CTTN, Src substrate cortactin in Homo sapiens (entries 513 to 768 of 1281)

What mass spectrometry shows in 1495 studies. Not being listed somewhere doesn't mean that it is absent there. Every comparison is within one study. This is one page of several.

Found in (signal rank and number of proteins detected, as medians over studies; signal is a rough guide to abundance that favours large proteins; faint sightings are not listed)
  NBL-S cells — no. 680 of 3900 (1 study)
  pancreatic tumor stroma — no. 480 of 1900 (1 study)
  intestinal epithelial cell monolayers — no. 820 of 5500 (1 study)
  ileal surface epithelium — no. 360 of 1100 (1 study)
  skin — no. 590 of 2900 (13 studies, middle half 460 to 690)
  subcutaneous adipose tissue — no. 690 of 3900 (3 studies, 490 to 1300)
  ileum — no. 660 of 3500 (1 study)
  NCI-H1650 cells — no. 640 of 3300 (1 study)
  vagina (microbial community with Homo sapiens) — no. 250 of 520 (1 study)
  cerebellar cortex — no. 430 of 1500 (1 study)
  cerebral organoids — no. 820 of 5400 (9 studies, middle half 800 to 920)
  temporal cortex — no. 780 of 4800 (2 studies, 710 to 850)
  neural progenitor cells — no. 860 of 5700 (5 studies, 470 to 1100)
  glioblastoma tumor — no. 640 of 3100 (1 study)
  iPSC-derived cardiac cells — no. 940 of 6800 (1 study)
  maternal-fetal contact region — no. 400 of 1200 (1 study)
  HEK293T cells (Homo sapiens with Severe acute respiratory syndrome coronavirus 2) — no. 830 of 5200 (1 study)
  kidney — no. 640 of 3100 (8 studies, middle half 380 to 1100)
  muscle-tendon tissue — no. 630 of 3000 (1 study)
  bone marrow plasma cells — no. 760 of 4400 (2 studies, 700 to 820)
  cardiac microtissue — no. 660 of 3300 (1 study)
  CuFi-5 cells — no. 700 of 3700 (1 study)
  iPS cells — no. 670 of 3400 (5 studies, 580 to 790)
  dentate gyrus — no. 810 of 4900 (1 study)
  amnion — no. 540 of 2100 (1 study)
  glioblastoma — no. 680 of 3400 (8 studies, middle half 470 to 810)
  bone marrow mesenchymal progenitor cells — no. 690 of 3500 (1 study)
  HCT-15 cells — no. 900 of 5900 (2 studies, 640 to 1200)
  low-grade serous ovarian cancer cells — no. 690 of 3400 (1 study)
  NIH:OVCAR-3 cells — no. 840 of 4900 (1 study)
  AGS cells — no. 870 of 5300 (3 studies, 210 to 1600)
  T-REx-293 cells — no. 1000 of 7100 (2 studies, 910 to 1100)
  COR-L24 cells — no. 1100 of 8500 (1 study)
  3D intestinal model — no. 400 of 1100 (1 study)
  Huh7 xenograft tumor (Homo sapiens with Mus musculus) — no. 800 of 4400 (1 study)
  primary hepatocytes — no. 890 of 5400 (2 studies, 840 to 930)
  neural stem cells — no. 1100 of 8400 (2 studies, 930 to 1300)
  C3A cells — no. 710 of 3400 (1 study)
  iPSC-derived midbrain dopaminergic neurons — no. 1000 of 6800 (2 studies, 720 to 1300)
  HFFF-TERT fibroblasts (Homo sapiens with human cytomegalovirus) — no. 930 of 5800 (1 study)
  Flp-In 293 cells — no. 1100 of 7700 (1 study)
  IGROV1 cells — no. 880 of 5200 (1 study)
  fibroblastic foci — no. 550 of 2000 (2 studies, 440 to 660)
  NCI-H929 cells — no. 1100 of 8500 (1 study)
  LGG275 astrocytoma cells — no. 900 of 5300 (1 study)
  cortical organoids — no. 870 of 4900 (4 studies, 510 to 1000)
  thyroid gland — no. 780 of 4000 (3 studies, 570 to 970)
  hepatocyte-like cells — no. 710 of 3300 (1 study)
  H1792 cells — no. 670 of 2900 (1 study)
  pluripotent stem cells — no. 940 of 5600 (1 study)
  cultured breast cell line — no. 1000 of 6900 (1 study)
  lymph node — no. 560 of 2000 (1 study)
  thoracic aorta — no. 1000 of 6800 (1 study)
  differentiated neurons — no. 710 of 3200 (1 study)
  double-positive cells — no. 960 of 5800 (1 study)
  LM3 cells — no. 920 of 5300 (1 study)
  pancreatic stellate cells — no. 650 of 2600 (2 studies, 77 to 1200)
  tear fluid and conjunctival cells — no. 420 of 1100 (1 study)
  dermal interstitial fluid — no. 460 of 1300 (1 study)
  NCH82 cells — no. 660 of 2600 (1 study)
  iPSC-derived midbrain progenitor cells — no. 1100 of 6700 (1 study)
  SU-DIPGXIII cells — no. 660 of 2600 (1 study)
  neurons — no. 980 of 5800 (1 study)
  hTERT-BJ-5ta fibroblasts — no. 630 of 2300 (1 study)
  tumor interstitial fluid — no. 620 of 2200 (1 study)
  patient-derived tumoroids — no. 1100 of 6600 (1 study)
  Huh7 cells (Homo sapiens with Poliovirus) — no. 560 of 1800 (1 study)
  paraganglioma — no. 780 of 3500 (1 study)
  lymphoma cell lines — no. 1300 of 9100 (1 study)
  MDA-MB-435 cells — no. 610 of 2000 (1 study)
  lung airway cells — no. 520 of 1500 (1 study)
  H1688 cells — no. 640 of 2200 (1 study)
  frontal lobe — no. 740 of 3000 (1 study)
  Huh7 cells (Homo sapiens with Zika virus) — no. 580 of 1800 (1 study)
  meningioma — no. 640 of 2100 (1 study)
  leukocytes — no. 410 of 880 (1 study)
  HSMM-C3 cells — no. 890 of 4100 (1 study)
  buccal epithelial cells — no. 290 of 440 (1 study)
  SK-N-BE(2)-C cells — no. 960 of 4700 (1 study)
  brain — no. 940 of 4500 (4 studies, 700 to 1300)
  organotypic epidermis — no. 1200 of 6700 (1 study)
  RT-112 cells — no. 710 of 2600 (2 studies, 700 to 730)
  MelJuSo cells — no. 1000 of 5000 (2 studies, 610 to 1400)
  QH cells — no. 840 of 3500 (1 study)
  H460 cells — no. 980 of 4800 (2 studies, 680 to 1300)
  HK-2 cells — no. 970 of 4600 (2 studies, 690 to 1200)
  adipocytes — no. 870 of 3700 (2 studies, 820 to 920)
  Ewing sarcoma xenograft tumors (Homo sapiens with Mus musculus) — no. 1100 of 5600 (1 study)
  prostate — no. 980 of 4700 (2 studies, 840 to 1100)
  blood serum — no. 520 of 1300 (1 study)
  LN-229 cells — no. 640 of 2000 (2 studies, 570 to 720)
  OV231 cells — no. 1200 of 7200 (1 study)
  iPSC-derived cardioids — no. 980 of 4600 (1 study)
  menstrual blood-derived mesenchymal stem cells — no. 520 of 1300 (1 study)
  colon mucosa — no. 900 of 3700 (4 studies, 600 to 1300)
  bone marrow reticulocytes — no. 620 of 1700 (1 study)
  small intestine epithelium — no. 440 of 890 (1 study)
  BE(2)-C cells — no. 1100 of 5400 (2 studies, 930 to 1300)
  left ventricle — no. 1100 of 5000 (5 studies, 580 to 1600)
  bile duct — no. 780 of 2800 (2 studies, 530 to 1000)
  LN-18 cells — no. 720 of 2300 (1 study)
  adipose-derived stem cells — no. 850 of 3100 (1 study)
  HepAD38 cells — no. 1000 of 4400 (1 study)
  HEK293T cells (Homo sapiens with Human immunodeficiency virus 2) — no. 440 of 820 (1 study)
  HEK293 Flp-In cells — no. 1400 of 8400 (1 study)
  heart — no. 910 of 3500 (4 studies, 610 to 1400)
  alveoli — no. 580 of 1400 (1 study)
  pleura — no. 1100 of 5500 (1 study)
  kidney organoids — no. 960 of 3800 (2 studies, 620 to 1300)
  reticulocytes — no. 530 of 1200 (1 study)
  A673 cells — no. 1200 of 5900 (2 studies, 1100 to 1300)
  triple-negative breast cancer cells — no. 740 of 2300 (1 study)
  exocrine pancreas — no. 1200 of 5800 (2 studies, 990 to 1400)
  3D intestinal model (Homo sapiens with Entamoeba histolytica) — no. 550 of 1200 (1 study)
  breast — no. 810 of 2600 (5 studies, 310 to 2300)
  ACH-3P cells — no. 810 of 2600 (1 study)
  H4 cells — no. 1100 of 5100 (1 study)
  iPSC-derived podocytes — no. 940 of 3400 (1 study)
  microglia — no. 1400 of 7200 (1 study)
  hematopoietic stem cells — no. 960 of 3500 (1 study)
  RH36 cells — no. 1100 of 4300 (1 study)
  gastric tumor tissue — no. 630 of 1500 (1 study)
  myotubes — no. 820 of 2500 (3 studies, 450 to 1000)
  Huh7 cells (Homo sapiens with Dengue virus) — no. 700 of 1800 (1 study)
  proximal colon — no. 650 of 1600 (1 study)
  distal colon — no. 650 of 1600 (1 study)
  olfactory mucosa — no. 960 of 3300 (1 study)
  liver — no. 1100 of 4700 (20 studies, middle half 1000 to 1400)
  proximal tubular epithelial cells — no. 1300 of 6400 (1 study)
  Huh-7 Lunet cells — no. 860 of 2700 (1 study)
  stratum corneum — no. 990 of 3500 (1 study)
  cultured adipocytes — no. 1300 of 6000 (1 study)
  ovary — no. 1000 of 3600 (2 studies, 810 to 1200)
  2102Ep cells — no. 950 of 3200 (1 study)
  prefrontal cortex — no. 690 of 1600 (3 studies, 490 to 840)
  brainstem organoids — no. 950 of 3000 (1 study)
  nasal secretions — no. 640 of 1400 (1 study)
  neural stem cell spheroids — no. 900 of 2600 (1 study)
  hepatic progenitor cells — no. 1000 of 3400 (1 study)
  interventricular septum — no. 1300 of 5400 (1 study)
  MKL-1 cells (Homo sapiens with Merkel cell polyomavirus) — no. 1100 of 3900 (1 study)
  imBMEP-A cells — no. 1100 of 3500 (1 study)
  high-grade glioma — no. 1100 of 3500 (2 studies, 880 to 1300)
  frontal cortex — no. 1100 of 3500 (6 studies, 500 to 1400)
  left atrial appendage — no. 850 of 2200 (1 study)
  rectal cancer — no. 1200 of 4000 (1 study)
  RC-K8 cells — no. 1600 of 7800 (1 study)
  hepatocytes — no. 1100 of 3500 (7 studies, 570 to 1300)
  glioma stem cells — no. 1500 of 7000 (3 studies, 980 to 2600)
  air-liquid interface bronchial epithelial cultures (Homo sapiens with Rhinovirus C) — no. 810 of 1900 (1 study)
  HEK293T cells (Homo sapiens with Human immunodeficiency virus 1) — no. 530 of 800 (1 study)
  HCC38 cells — no. 580 of 960 (1 study)
  1411H cells — no. 860 of 2100 (1 study)
  sensorimotor cortex — no. 1100 of 3200 (1 study)
  skeletal muscle fibers — no. 930 of 2400 (2 studies, 490 to 1400)
  brain organoids (Homo sapiens with Oropouche virus) — no. 1400 of 5200 (1 study)
  SiHa cells — no. 720 of 1400 (1 study)
  duodenum — no. 690 of 1300 (2 studies, 490 to 900)
  cortical neurons — no. 880 of 2200 (1 study)
  substantia nigra — no. 1100 of 3200 (4 studies, 600 to 1200)
  2-cell embryo — no. 1500 of 6100 (1 study)
  middle temporal gyrus — no. 1100 of 3200 (1 study)
  myospheres — no. 960 of 2500 (1 study)
  SET-2 cells — no. 1500 of 5900 (1 study)
  heart left ventricle — no. 1100 of 3100 (5 studies, 780 to 1700)
  stem cell-derived cardiomyocyte aggregates — no. 1200 of 4000 (1 study)
  terminal ileum — no. 770 of 1500 (1 study)
  jejunal enteroids — no. 1600 of 6700 (1 study)
  NCI-H660 cells — no. 1900 of 9500 (1 study)
  anterior lens capsule — no. 1500 of 5500 (1 study)
  gastric tumor stroma — no. 780 of 1500 (1 study)
  visceral adipose tissue — no. 900 of 2000 (2 studies, 600 to 1200)
  tonsil — no. 1200 of 3600 (2 studies, 1100 to 1300)
  blastocyst — no. 1500 of 5800 (1 study)
  SCaBER cells — no. 1500 of 5400 (1 study)
  WaGa cells (Homo sapiens with Merkel cell polyomavirus) — no. 1300 of 4200 (1 study)
  soleus muscle — no. 1400 of 4700 (2 studies, 1200 to 1700)
  MO3.13 cells — no. 890 of 1800 (4 studies, 380 to 1500)
  hepatocyte spheroids — no. 1200 of 3200 (3 studies, 790 to 1300)
  outer annulus fibrosus — no. 820 of 1500 (1 study)
  cerebellum — no. 1300 of 3700 (5 studies, 860 to 1500)
  craniopharyngioma — no. 1300 of 3600 (1 study)
  olfactory bulb — no. 1200 of 3000 (2 studies, 1000 to 1300)
  parietal cortex — no. 1300 of 3700 (1 study)
  bronchoalveolar lavage fluid — no. 960 of 2000 (3 studies, 470 to 2100)
  jejunal enterocytes — no. 1700 of 6200 (1 study)
  SeAx cells — no. 1300 of 3500 (1 study)
  monocyte-derived macrophages — no. 1600 of 5700 (7 studies, 190 to 3700)
  sperm — no. 1600 of 5000 (3 studies, 570 to 3600)
  colon submucosa/wall — no. 1200 of 3000 (1 study)
  sputum — no. 970 of 1900 (2 studies, 820 to 1100)
  brainstem — no. 1400 of 4000 (1 study)
  lung adenocarcinoma cells — no. 1900 of 7100 (2 studies, 1600 to 2100)
  decidua — no. 970 of 1900 (1 study)
  T2 cells — no. 1500 of 4700 (1 study)
  occipital cortex — no. 1400 of 3800 (1 study)
  HD-MB03 cells — no. 1500 of 4300 (2 studies, 960 to 2000)
  left ventricle myocardium — no. 1200 of 2700 (2 studies, 970 to 1400)
  glioblastoma stem cells — no. 1200 of 2900 (2 studies, 850 to 1600)
  amniotic fluid cells — no. 1200 of 2700 (1 study)
  iris — no. 1200 of 2800 (1 study)
  white matter — no. 1300 of 3100 (4 studies, 500 to 1400)
  trigeminal ganglion — no. 1100 of 2300 (1 study)
  PeTa cells — no. 1400 of 3700 (1 study)
  thyroid — no. 1000 of 1900 (2 studies, 870 to 1200)
  differentiated neural progenitor cells — no. 1800 of 5900 (1 study)
  lymph node perfusate — no. 900 of 1500 (1 study)
  monocytes — no. 1300 of 3200 (2 studies, 660 to 2000)
  lung alveoli — no. 980 of 1700 (1 study)
  C-33 A cells — no. 880 of 1400 (1 study)
  germinal vesicle oocytes — no. 1900 of 6000 (1 study)
  placenta — no. 970 of 1600 (1 study)
  right ventricle myocardium — no. 1300 of 2600 (1 study)
  IMR-32 cells — no. 1400 of 3200 (1 study)
  iPSC-derived macrophages — no. 1500 of 3400 (2 studies, 1100 to 1900)
  MEG-01 cells — no. 2200 of 7300 (2 studies, 1200 to 3200)
  temporal lobe — no. 1600 of 3800 (1 study)
  myocardium — no. 1400 of 2800 (1 study)
  medulla oblongata — no. 1400 of 2900 (1 study)
  cortical plate — no. 1400 of 2600 (1 study)
  gingival crevicular fluid (Homo sapiens with microbial community) — no. 1300 of 2500 (1 study)
  CHLA-266 cells — no. 1400 of 2700 (1 study)
  oocytes — no. 1200 of 1900 (1 study)
  jejunal mucosa — no. 2300 of 6400 (1 study)
  Burkitt lymphoma tumor — no. 2000 of 4900 (1 study)
  THP-1 cells — no. 2300 of 6300 (4 studies, 1500 to 3700)
  patient-derived glioblastoma cells — no. 1900 of 4100 (1 study)
  prostate tumor orthograft (Homo sapiens with Mus musculus) — no. 1600 of 3000 (1 study)
  skeletal muscle — no. 1700 of 3200 (7 studies, 940 to 2900)
  MDA-MB-231-LM2 cells — no. 2200 of 5600 (1 study)
  HepaRG cells — no. 1400 of 2200 (1 study)
  diffuse intrinsic pontine glioma cells — no. 1500 of 2600 (1 study)
  teratoma — no. 1800 of 3400 (1 study)
  right atrial appendage — no. 1900 of 3900 (1 study)
  CD4+CCR6+ T cells — no. 2200 of 5000 (1 study)
  anus — no. 1600 of 2600 (1 study)
  sonicate fluid — no. 1700 of 2700 (1 study)
  thrombus — no. 1500 of 2300 (1 study)
  intermediate monocytes — no. 2100 of 4100 (1 study)
  THP-1 macrophages — no. 2400 of 5200 (6 studies, 790 to 3000)
  adrenal medulla — no. 1600 of 2400 (1 study)
  occipital artery — no. 2200 of 4200 (1 study)
  temporal artery — no. 2200 of 4200 (1 study)
  T cells — no. 2100 of 3700 (1 study)
  THP-1 macrophages (Homo sapiens with Vaccinia virus) — no. 3000 of 7200 (1 study)
  SUP-T1 cells — no. 2000 of 3100 (1 study)
  endometrium — no. 2300 of 4000 (1 study)
  HFF cells infected with parasites (Toxoplasma gondii with Homo sapiens) — no. 2300 of 4000 (1 study)
  pelvis bone marrow — no. 2700 of 5500 (1 study)
  Jurkat cells — no. 3200 of 7100 (8 studies, middle half 2600 to 3800)
  skull bone marrow — no. 2500 of 4300 (1 study)
  blood — no. 2200 of 3400 (1 study)
  RPMI-8226 cells — no. 3100 of 6200 (2 studies, 3100 to 3200)
  RS4;11 cells — no. 3000 of 5800 (1 study)
  UT-7 cells — no. 3100 of 5900 (1 study)
  Ramos cells — no. 3400 of 6700 (2 studies, 2900 to 3900)